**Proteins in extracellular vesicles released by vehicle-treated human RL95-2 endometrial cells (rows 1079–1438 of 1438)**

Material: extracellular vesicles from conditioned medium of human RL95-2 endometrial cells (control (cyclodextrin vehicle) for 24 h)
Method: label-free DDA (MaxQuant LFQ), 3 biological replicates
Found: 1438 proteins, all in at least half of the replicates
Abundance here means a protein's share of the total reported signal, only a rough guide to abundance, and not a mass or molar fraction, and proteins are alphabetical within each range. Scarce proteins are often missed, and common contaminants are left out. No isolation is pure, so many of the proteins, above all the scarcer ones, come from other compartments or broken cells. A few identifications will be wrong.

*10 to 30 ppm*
{"Gene": "AASDHPPT", "Usual location": "cytoplasm and cytosol"}
{"Gene": "ABCC4", "Usual location": "basolateral cell membrane and apical cell membrane"}
{"Gene": "ABCF1", "Usual location": "cytoplasm and nucleus"}
{"Gene": "ABHD14B", "Usual location": "cytoplasm and nucleus"}
{"Gene": "ACACA", "Usual location": "cytoplasm and cytosol"}
{"Gene": "ACOT7", "Usual location": "cytoplasm and cytosol"}
{"Gene": "ADAP1", "Usual location": "nucleus and cytoplasm"}
{"Gene": "AKR1B1", "Usual location": "cytoplasm"}
{"Gene": "AKR1C2/AKR1C1", "Usual location": "cytoplasm and cytosol"}
{"Gene": "ANKFY1", "Usual location": "cytoplasm and endosome membrane"}
{"Gene": "ANP32B", "Usual location": "nucleus and cytoplasm"}
{"Gene": "ANTXR1", "Usual location": "cell membrane and cell projection"}
{"Gene": "ANXA8", "Usual location": ""}
{"Gene": "ARCN1", "Usual location": "cytoplasm and Golgi"}
{"Gene": "ARL8B", "Usual location": "late endosome membrane and lysosome"}
{"Gene": "ASAH1", "Usual location": "lysosome and secreted"}
{"Gene": "ASS1", "Usual location": "cytoplasm and cytosol"}
{"Gene": "ATP2B3", "Usual location": "cell membrane and presynaptic cell membrane"}
{"Gene": "ATP5F1B", "Usual location": "mitochondrion"}
{"Gene": "ATP6V1G1", "Usual location": "apical cell membrane"}
{"Gene": "ATP6V1H", "Usual location": "cytoplasmic vesicle and clathrin-coated vesicle membrane"}
{"Gene": "ATXN10", "Usual location": "cytoplasm and perinuclear region"}
{"Gene": "B4GAT1", "Usual location": "Golgi"}
{"Gene": "BAIAP2L1", "Usual location": "cytoplasm and cytoskeleton"}
{"Gene": "BCCIP", "Usual location": "nucleus and cytoplasm"}
{"Gene": "BPNT1", "Usual location": ""}
{"Gene": "BRK1", "Usual location": "cytoplasm and cytoskeleton"}
{"Gene": "C1R", "Usual location": "secreted and cell surface"}
{"Gene": "CAMK2G", "Usual location": "sarcoplasmic reticulum membrane"}
{"Gene": "CAST", "Usual location": ""}
{"Gene": "CBX1", "Usual location": "nucleus"}
{"Gene": "CBX5", "Usual location": "nucleus and chromosome"}
{"Gene": "CCDC6", "Usual location": "cytoplasm and cytoskeleton"}
{"Gene": "CEMIP2", "Usual location": "cell membrane"}
{"Gene": "CHMP1A", "Usual location": "cytoplasm and endosome membrane"}
{"Gene": "CHORDC1", "Usual location": ""}
{"Gene": "CLUH", "Usual location": "cytoplasm and cytoplasmic granule"}
{"Gene": "CMPK1", "Usual location": "nucleus and cytoplasm"}
{"Gene": "COL6A1", "Usual location": "secreted and extracellular space"}
{"Gene": "COPS4", "Usual location": "cytoplasm and nucleus"}
{"Gene": "COPS5", "Usual location": "cytoplasm and cytosol"}
{"Gene": "CPA4", "Usual location": "secreted"}
{"Gene": "CPM", "Usual location": "cell membrane"}
{"Gene": "CPNE1", "Usual location": "nucleus and cytoplasm"}
{"Gene": "CRIM1", "Usual location": "secreted and cell membrane"}
{"Gene": "CSNK1A1", "Usual location": "cytoplasm and cytoskeleton"}
{"Gene": "CSNK2A2", "Usual location": "nucleus and cytoplasm"}
{"Gene": "CTCF/CTCFL", "Usual location": "nucleus and nucleoplasm"}
{"Gene": "CTSV", "Usual location": "lysosome"}
{"Gene": "CUL4B", "Usual location": "cytoplasm and nucleus"}
{"Gene": "CUTA", "Usual location": ""}
{"Gene": "CYRIB", "Usual location": "membrane and mitochondrion"}
{"Gene": "DDAH2", "Usual location": "cytoplasm and mitochondrion"}
{"Gene": "DDR1", "Usual location": "cell membrane and secreted"}
{"Gene": "DDX1", "Usual location": "nucleus and cytoplasm"}
{"Gene": "DDX19A/DDX19B", "Usual location": "cytoplasm and nucleus"}
{"Gene": "DNAJB1", "Usual location": "cytoplasm and nucleus"}
{"Gene": "DNAJC13", "Usual location": "early endosome and early endosome membrane"}
{"Gene": "DNAJC7", "Usual location": "cytoplasm and nucleus"}
{"Gene": "DNM1L", "Usual location": "cytoplasm and cytosol"}
{"Gene": "DNPH1", "Usual location": "cytoplasm and nucleus"}
{"Gene": "DUSP14", "Usual location": ""}
{"Gene": "DYNC1I2", "Usual location": "cytoplasm and cytoskeleton"}
{"Gene": "DYNC1LI1", "Usual location": "cytoplasm and chromosome"}
{"Gene": "DYNC1LI2", "Usual location": "cytoplasm and cytoskeleton"}
{"Gene": "ECE1", "Usual location": "cell membrane"}
{"Gene": "EFHD2", "Usual location": "membrane raft"}
{"Gene": "EFR3A", "Usual location": "cell membrane and cytoplasm"}
{"Gene": "EIF1AX/EIF1AY", "Usual location": "cytoplasm"}
{"Gene": "EIF3K", "Usual location": "nucleus and cytoplasm"}
{"Gene": "EIF5", "Usual location": "cytoplasm"}
{"Gene": "ELP1", "Usual location": "cytoplasm and nucleus"}
{"Gene": "EPB41L4B", "Usual location": "cytoplasm and cell junction"}
{"Gene": "EPPK1", "Usual location": "cytoplasm and cytoskeleton"}
{"Gene": "EPS15", "Usual location": "cytoplasm and cell membrane"}
{"Gene": "EPS8L2", "Usual location": "cytoplasm and cell projection"}
{"Gene": "ERH", "Usual location": "nucleus"}
{"Gene": "ERLIN2", "Usual location": "endoplasmic reticulum"}
{"Gene": "ESYT1", "Usual location": "endoplasmic reticulum and cell membrane"}
{"Gene": "EXT2", "Usual location": "Golgi and endoplasmic reticulum"}
{"Gene": "F1MKS5", "Usual location": ""}
{"Gene": "F1MPK6", "Usual location": ""}
{"Gene": "F3", "Usual location": "membrane and secreted"}
{"Gene": "FARP2", "Usual location": ""}
{"Gene": "FARSB", "Usual location": "cytoplasm"}
{"Gene": "FBL", "Usual location": "nucleus and nucleolus"}
{"Gene": "FERMT1", "Usual location": "cytoplasm and cytoskeleton"}
{"Gene": "FGFR2", "Usual location": "cell membrane and Golgi"}
{"Gene": "FH", "Usual location": "mitochondrion and cytoplasm"}
{"Gene": "FLII", "Usual location": "nucleus and cytoplasm"}
{"Gene": "FMOD", "Usual location": "secreted and extracellular space"}
{"Gene": "FZD6", "Usual location": "membrane and cell membrane"}
{"Gene": "GBA1", "Usual location": "lysosome"}
{"Gene": "GBP1", "Usual location": "cytoplasmic vesicle membrane and Golgi"}
{"Gene": "GDI1", "Usual location": "cytoplasm and Golgi"}
{"Gene": "GGT2P/GGT3P/GGT1", "Usual location": "cytoplasm and perinuclear region"}
{"Gene": "GLG1", "Usual location": "Golgi and cytoplasm"}
{"Gene": "GLOD4", "Usual location": "mitochondrion"}
{"Gene": "GM2A", "Usual location": "lysosome"}
{"Gene": "GMPS", "Usual location": "cytoplasm and cytosol"}
{"Gene": "GNPDA1", "Usual location": "cytoplasm"}
{"Gene": "GNPNAT1", "Usual location": "Golgi and endosome membrane"}
{"Gene": "GOLGB1", "Usual location": "Golgi"}
{"Gene": "GPRC5A", "Usual location": "cell membrane and cytoplasmic vesicle membrane"}
{"Gene": "GPS1", "Usual location": "cytoplasm and nucleus"}
{"Gene": "GSS", "Usual location": ""}
{"Gene": "GSTO1", "Usual location": "cytoplasm and cytosol"}
{"Gene": "GTF2I", "Usual location": "cytoplasm and nucleus"}
{"Gene": "HDGF", "Usual location": "nucleus and cytoplasm"}
{"Gene": "HDGFL3/HDGFL2", "Usual location": "nucleus"}
{"Gene": "HEXA", "Usual location": "lysosome"}
{"Gene": "HIP1R", "Usual location": "cytoplasm and perinuclear region"}
{"Gene": "HMCN2", "Usual location": "secreted and extracellular space"}
{"Gene": "HMGCS1", "Usual location": "cytoplasm"}
{"Gene": "HMGN2", "Usual location": "nucleus and cytoplasm"}
{"Gene": "HNRNPA3", "Usual location": "nucleus"}
{"Gene": "HSPE1", "Usual location": "mitochondrion"}
{"Gene": "ICAM1", "Usual location": "membrane"}
{"Gene": "IGSF3", "Usual location": "membrane"}
{"Gene": "IL1RAP", "Usual location": "cell membrane and secreted"}
{"Gene": "INHBB", "Usual location": "secreted"}
{"Gene": "IPO9", "Usual location": "cytoplasm and nucleus"}
{"Gene": "ISG15", "Usual location": "cytoplasm and secreted"}
{"Gene": "ITCH", "Usual location": "cell membrane and cytoplasm"}
{"Gene": "ITGA2B", "Usual location": "membrane"}
{"Gene": "ITGB5", "Usual location": "cell membrane"}
{"Gene": "ITM2B", "Usual location": "Golgi and cell membrane"}
{"Gene": "JPT1", "Usual location": "nucleus and cytoplasm"}
{"Gene": "KHDRBS1", "Usual location": "nucleus and cytoplasm"}
{"Gene": "KHSRP", "Usual location": "nucleus and cytoplasm"}
{"Gene": "KIF23", "Usual location": "nucleus and cytoplasm"}
{"Gene": "LAMTOR3", "Usual location": "late endosome membrane"}
{"Gene": "LANCL1", "Usual location": "cytoplasm and cell membrane"}
{"Gene": "LRBA", "Usual location": "cell membrane and endoplasmic reticulum"}
{"Gene": "LRRFIP1", "Usual location": "nucleus and cytoplasm"}
{"Gene": "LSM8", "Usual location": "nucleus"}
{"Gene": "LTA4H", "Usual location": "cytoplasm"}
{"Gene": "MAGOH/MAGOHB", "Usual location": "nucleus and cytoplasm"}
{"Gene": "MAMDC2", "Usual location": "secreted and extracellular space"}
{"Gene": "MAP4", "Usual location": "cytoplasm and cytoskeleton"}
{"Gene": "MATR3", "Usual location": "nucleus"}
{"Gene": "MBLAC2", "Usual location": "endoplasmic reticulum and cell membrane"}
{"Gene": "MBTPS1", "Usual location": "endoplasmic reticulum and Golgi"}
{"Gene": "MCM2", "Usual location": "nucleus and chromosome"}
{"Gene": "MCM3", "Usual location": "nucleus and chromosome"}
{"Gene": "MCM5", "Usual location": "nucleus and chromosome"}
{"Gene": "MCM6", "Usual location": "nucleus and chromosome"}
{"Gene": "MCM7", "Usual location": "nucleus and chromosome"}
{"Gene": "MCTS1", "Usual location": "cytoplasm"}
{"Gene": "MECP2", "Usual location": "nucleus"}
{"Gene": "METRNL", "Usual location": "secreted"}
{"Gene": "MRC2", "Usual location": "membrane"}
{"Gene": "MST1R", "Usual location": "membrane"}
{"Gene": "MTA2", "Usual location": "nucleus"}
{"Gene": "MYO18A", "Usual location": "Golgi and cytoplasm"}
{"Gene": "NAA10", "Usual location": "cytoplasm and nucleus"}
{"Gene": "NACA", "Usual location": "cytoplasm and nucleus"}
{"Gene": "NAGLU", "Usual location": "lysosome"}
{"Gene": "NAMPT", "Usual location": "nucleus and cytoplasm"}
{"Gene": "NAP1L4", "Usual location": "nucleus and cytoplasm"}
{"Gene": "NAPG", "Usual location": "membrane and Golgi"}
{"Gene": "NDRG2", "Usual location": "cytoplasm and perinuclear region"}
{"Gene": "NDST1", "Usual location": "Golgi"}
{"Gene": "NECTIN2", "Usual location": "cell membrane"}
{"Gene": "NEDD4L/NEDD4", "Usual location": "cytoplasm and Golgi"}
{"Gene": "NIT2", "Usual location": "cytoplasm"}
{"Gene": "NMT1", "Usual location": "cytoplasm and cytosol"}
{"Gene": "NOLC1", "Usual location": "nucleus and nucleolus"}
{"Gene": "NOMO2/NOMO1/NOMO3", "Usual location": "endoplasmic reticulum"}
{"Gene": "NOP10", "Usual location": "nucleus and nucleolus"}
{"Gene": "NOP56", "Usual location": "nucleus and nucleolus"}
{"Gene": "NPTX2", "Usual location": "secreted"}
{"Gene": "NT5C2", "Usual location": "cytoplasm and cytosol"}
{"Gene": "NUDCD1", "Usual location": "cytoplasm and nucleus"}
{"Gene": "NUDT5", "Usual location": "nucleus"}
{"Gene": "NXN", "Usual location": "cytoplasm and cytosol"}
{"Gene": "OAF", "Usual location": ""}
{"Gene": "OXSR1", "Usual location": "cytoplasm"}
{"Gene": "P4HA1", "Usual location": "endoplasmic reticulum"}
{"Gene": "PACSIN2", "Usual location": "cytoplasm and cytoskeleton"}
{"Gene": "PAK2/PAK3", "Usual location": "cytoplasm and nucleus"}
{"Gene": "PAK6", "Usual location": "cytoplasm and nucleus"}
{"Gene": "PCBD1", "Usual location": "cytoplasm and nucleus"}
{"Gene": "PCMT1", "Usual location": "cytoplasm and cytosol"}
{"Gene": "PDIA4", "Usual location": "endoplasmic reticulum and melanosome"}
{"Gene": "PDIA6", "Usual location": "endoplasmic reticulum and cell membrane"}
{"Gene": "PDLIM1", "Usual location": "cytoplasm and cytoskeleton"}
{"Gene": "PDLIM5", "Usual location": "postsynaptic density and presynapse"}
{"Gene": "PDS5A", "Usual location": "nucleus"}
{"Gene": "PEPD", "Usual location": ""}
{"Gene": "PFDN2", "Usual location": "nucleus and cytoplasm"}
{"Gene": "PGLS", "Usual location": "cytoplasm"}
{"Gene": "PGM1", "Usual location": "cytoplasm"}
{"Gene": "PGM2", "Usual location": "cytoplasm and cytosol"}
{"Gene": "PGM3", "Usual location": ""}
{"Gene": "PHLDA1", "Usual location": "cytoplasm and cytoplasmic vesicle"}
{"Gene": "PHLDA2", "Usual location": "cytoplasm and membrane"}
{"Gene": "PI4K2A", "Usual location": "Golgi and membrane raft"}
{"Gene": "PIK3C2A", "Usual location": "cell membrane and cytoplasmic vesicle"}
{"Gene": "PLAT", "Usual location": "secreted and extracellular space"}
{"Gene": "PLCB3", "Usual location": "cytoplasm and membrane"}
{"Gene": "PLXNA2", "Usual location": "cell membrane"}
{"Gene": "PLXNB1", "Usual location": "cell membrane and secreted"}
{"Gene": "PNN", "Usual location": "nucleus and cell junction"}
{"Gene": "POLR2E", "Usual location": "nucleus and nucleolus"}
{"Gene": "PPIB", "Usual location": "virion and endoplasmic reticulum"}
{"Gene": "PPIC", "Usual location": "cytoplasm"}
{"Gene": "PPIH", "Usual location": "nucleus and cytoplasm"}
{"Gene": "PPP6C", "Usual location": "mitochondrion and cytoplasm"}
{"Gene": "PREP", "Usual location": "cytoplasm"}
{"Gene": "PRKCSH", "Usual location": "endoplasmic reticulum"}
{"Gene": "PSIP1", "Usual location": "nucleus"}
{"Gene": "PSMD10", "Usual location": "cytoplasm and nucleus"}
{"Gene": "PTPRA", "Usual location": "cell membrane and cell junction"}
{"Gene": "PTPRF", "Usual location": "membrane"}
{"Gene": "PYCR3", "Usual location": "cytoplasm"}
{"Gene": "RAB22A", "Usual location": "endosome membrane and cell membrane"}
{"Gene": "RAB23", "Usual location": "cell membrane and cytoplasm"}
{"Gene": "RAB34", "Usual location": "cytoplasm and Golgi"}
{"Gene": "RAP1GDS1", "Usual location": "cytoplasm and cytosol"}
{"Gene": "RFC1", "Usual location": "nucleus"}
{"Gene": "RGS10", "Usual location": "cytoplasm and cytosol"}
{"Gene": "RMDN3", "Usual location": "mitochondrion and cytoplasm"}
{"Gene": "RMND5A", "Usual location": "nucleus and nucleoplasm"}
{"Gene": "ROBO1", "Usual location": "cell membrane and cell projection"}
{"Gene": "RPS28", "Usual location": "cytoplasm and cytosol"}
{"Gene": "RRM1", "Usual location": "cytoplasm"}
{"Gene": "RSU1", "Usual location": ""}
{"Gene": "RTCB", "Usual location": "nucleus and cytoplasm"}
{"Gene": "SEC24C", "Usual location": "cytoplasmic vesicle and copii-coated vesicle membrane"}
{"Gene": "SEC31A", "Usual location": "cytoplasm and cytoplasmic vesicle"}
{"Gene": "SERBP1", "Usual location": "cytoplasm and nucleus"}
{"Gene": "SERPINB5", "Usual location": "secreted and extracellular space"}
{"Gene": "SERPINE1", "Usual location": "secreted"}
{"Gene": "SF3A3", "Usual location": "nucleus"}
{"Gene": "SGTA", "Usual location": "cytoplasm and nucleus"}
{"Gene": "SH2D4A", "Usual location": "cytoplasm"}
{"Gene": "SIL1", "Usual location": "endoplasmic reticulum"}
{"Gene": "SLC20A2", "Usual location": "cell membrane and apical cell membrane"}
{"Gene": "SMC3", "Usual location": "nucleus and chromosome"}
{"Gene": "SMC4", "Usual location": "nucleus and cytoplasm"}
{"Gene": "SNCG", "Usual location": "cytoplasm and perinuclear region"}
{"Gene": "SNRNP70", "Usual location": "nucleus and nucleoplasm"}
{"Gene": "SNRPA1", "Usual location": "nucleus"}
{"Gene": "SNX9", "Usual location": "cytoplasmic vesicle membrane and cell membrane"}
{"Gene": "SON", "Usual location": "nucleus"}
{"Gene": "SPINT1", "Usual location": "secreted and cytoplasm"}
{"Gene": "SPINT2", "Usual location": "cell membrane and cytoplasm"}
{"Gene": "SPR/NFIL3", "Usual location": "cytoplasm"}
{"Gene": "SQSTM1", "Usual location": "cytoplasmic vesicle and autophagosome"}
{"Gene": "SRM", "Usual location": ""}
{"Gene": "STX3", "Usual location": "apical cell membrane and nucleus"}
{"Gene": "SWAP70", "Usual location": "cytoplasm and cell membrane"}
{"Gene": "TBCA", "Usual location": "cytoplasm and cytoskeleton"}
{"Gene": "THOC2", "Usual location": "nucleus and cytoplasm"}
{"Gene": "TJP2", "Usual location": "cell junction and adherens junction"}
{"Gene": "TM9SF4", "Usual location": "membrane and Golgi"}
{"Gene": "TMOD3", "Usual location": "cytoplasm and cytoskeleton"}
{"Gene": "TNFRSF10A", "Usual location": "cell membrane and membrane raft"}
{"Gene": "TOR1B", "Usual location": "endoplasmic reticulum and nucleus"}
{"Gene": "TP53BP1", "Usual location": "nucleus and chromosome"}
{"Gene": "TRIM25", "Usual location": "cytoplasm and stress granule"}
{"Gene": "TSNAX", "Usual location": "cytoplasm and perinuclear region"}
{"Gene": "TWF1", "Usual location": "cytoplasm and cytoskeleton"}
{"Gene": "TXNDC17", "Usual location": "cytoplasm"}
{"Gene": "TXNDC5", "Usual location": "endoplasmic reticulum"}
{"Gene": "TXNL1", "Usual location": "cytoplasm and nucleus"}
{"Gene": "UBA2", "Usual location": "cytoplasm and nucleus"}
{"Gene": "UBA6", "Usual location": ""}
{"Gene": "UBTD1", "Usual location": ""}
{"Gene": "UGDH", "Usual location": ""}
{"Gene": "UGGT1", "Usual location": "endoplasmic reticulum"}
{"Gene": "UPF1", "Usual location": "cytoplasm and p-body"}
{"Gene": "USP5", "Usual location": "cytoplasm and stress granule"}
{"Gene": "USP9X/USP9Y", "Usual location": "cytoplasm and cytosol"}
{"Gene": "UXS1", "Usual location": "Golgi"}
{"Gene": "VEGFA", "Usual location": "secreted"}
{"Gene": "VPS36", "Usual location": "cytoplasm and endosome"}
{"Gene": "VTA1", "Usual location": "cytoplasm and endosome membrane"}
{"Gene": "WASF2", "Usual location": "cytoplasm and cytoskeleton"}

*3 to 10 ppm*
{"Symbol": "ACP1", "Usual location": "cytoplasm"}
{"Symbol": "APCDD1", "Usual location": "cell membrane"}
{"Symbol": "APEX1", "Usual location": "nucleus and nucleolus"}
{"Symbol": "ATP6AP1", "Usual location": "endoplasmic reticulum and cytoplasmic vesicle"}
{"Symbol": "BLMH", "Usual location": "cytoplasm and cytoplasmic granule"}
{"Symbol": "BZW1", "Usual location": ""}
{"Symbol": "C1GALT1C1", "Usual location": "membrane"}
{"Symbol": "C3", "Usual location": "secreted and cell surface"}
{"Symbol": "CANT1", "Usual location": "endoplasmic reticulum and Golgi"}
{"Symbol": "CELSR2", "Usual location": "cell membrane"}
{"Symbol": "CNBP", "Usual location": "nucleus and cytoplasm"}
{"Symbol": "COL1A2", "Usual location": "secreted and extracellular space"}
{"Symbol": "CPE", "Usual location": "cytoplasmic vesicle and secretory vesicle"}
{"Symbol": "CTSH", "Usual location": "lysosome"}
{"Symbol": "CTSZ", "Usual location": "lysosome"}
{"Symbol": "CTTN", "Usual location": "cytoplasm and cytoskeleton"}
{"Symbol": "DBNL", "Usual location": "cytoplasm and cytoskeleton"}
{"Symbol": "EIF3G", "Usual location": "cytoplasm and nucleus"}
{"Symbol": "EIF4B", "Usual location": ""}
{"Symbol": "ENOPH1", "Usual location": "cytoplasm and nucleus"}
{"Symbol": "EPB41L5", "Usual location": "cytoplasm and cell junction"}
{"Symbol": "ERVMER34-1", "Usual location": "cell membrane and secreted"}
{"Symbol": "FAM3C", "Usual location": "secreted and cytoplasmic vesicle"}
{"Symbol": "FUCA2", "Usual location": "secreted"}
{"Symbol": "GALNT2", "Usual location": "Golgi and secreted"}
{"Symbol": "GALNT7", "Usual location": "Golgi"}
{"Symbol": "GAS6", "Usual location": "secreted"}
{"Symbol": "GDF15", "Usual location": "secreted"}
{"Symbol": "HPRT1", "Usual location": "cytoplasm"}
{"Symbol": "KLK6", "Usual location": "secreted and nucleus"}
{"Symbol": "LFNG", "Usual location": "Golgi"}
{"Symbol": "LMNB2", "Usual location": "nucleus"}
{"Symbol": "LTBP3", "Usual location": "secreted and extracellular space"}
{"Symbol": "LUC7L3", "Usual location": "nucleus"}
{"Symbol": "LYZ", "Usual location": "secreted"}
{"Symbol": "MANBA", "Usual location": "lysosome"}
{"Symbol": "MCM4", "Usual location": "nucleus and chromosome"}
{"Symbol": "METRN", "Usual location": "secreted"}
{"Symbol": "MGAT5", "Usual location": "Golgi and secreted"}
{"Symbol": "MSLN", "Usual location": "cell membrane and Golgi"}
{"Symbol": "NAXE", "Usual location": "mitochondrion and secreted"}
{"Symbol": "NPC2", "Usual location": "secreted and endoplasmic reticulum"}
{"Symbol": "NRDC", "Usual location": "mitochondrion and cell projection"}
{"Symbol": "NSFL1C", "Usual location": "nucleus and Golgi"}
{"Symbol": "NUCKS1", "Usual location": "nucleus and chromosome"}
{"Symbol": "PARP4", "Usual location": "cytoplasm and nucleus"}
{"Symbol": "PDCD5", "Usual location": ""}
{"Symbol": "PRCP", "Usual location": "lysosome"}
{"Symbol": "PRSS22", "Usual location": "secreted"}
{"Symbol": "PSG8", "Usual location": "secreted"}
{"Symbol": "SEMA4B", "Usual location": "membrane"}
{"Symbol": "SERPINB1", "Usual location": "secreted and cytoplasm"}
{"Symbol": "SMC1A", "Usual location": "nucleus and chromosome"}
{"Symbol": "SMC2", "Usual location": "nucleus and cytoplasm"}
{"Symbol": "TCEA1", "Usual location": "nucleus"}
{"Symbol": "THOC6", "Usual location": "nucleus"}
{"Symbol": "TPD52", "Usual location": ""}
{"Symbol": "TRIM16", "Usual location": "cytoplasm"}
{"Symbol": "TUBGCP2", "Usual location": "cytoplasm and cytoskeleton"}
{"Symbol": "TUBGCP3", "Usual location": "cytoplasm and cytoskeleton"}
{"Symbol": "YARS1", "Usual location": "cytoplasm and nucleus"}

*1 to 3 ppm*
{"Gene name": "CALU", "Usual location": "endoplasmic reticulum and Golgi"}
{"Gene name": "CDH6", "Usual location": "cell membrane"}
{"Gene name": "CHID1", "Usual location": "secreted and lysosome"}
{"Gene name": "ERP29", "Usual location": "endoplasmic reticulum and melanosome"}
{"Gene name": "GALNT6", "Usual location": "Golgi"}
{"Gene name": "GRN", "Usual location": "secreted and lysosome"}
{"Gene name": "IGFBPL1", "Usual location": "secreted"}
{"Gene name": "MAN1B1", "Usual location": "endoplasmic reticulum"}
{"Gene name": "MAN2A1", "Usual location": "Golgi"}
{"Gene name": "NUCB2", "Usual location": "Golgi and membrane"}
{"Gene name": "PPT1", "Usual location": "lysosome and secreted"}
{"Gene name": "PTMS", "Usual location": ""}
{"Gene name": "RBMX", "Usual location": "nucleus"}
{"Gene name": "RCSD1", "Usual location": ""}
{"Gene name": "SEMA3C", "Usual location": "secreted"}

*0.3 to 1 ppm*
{"Gene": "TIMP2", "Usual location": "secreted"}

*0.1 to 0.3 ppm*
{"Gene name": "PAM", "Usual location": "cytoplasmic vesicle and secretory vesicle membrane"}
{"Gene name": "VSIG8", "Usual location": "membrane"}

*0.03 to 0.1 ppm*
{"Gene": "SLPI", "Usual location": "secreted"}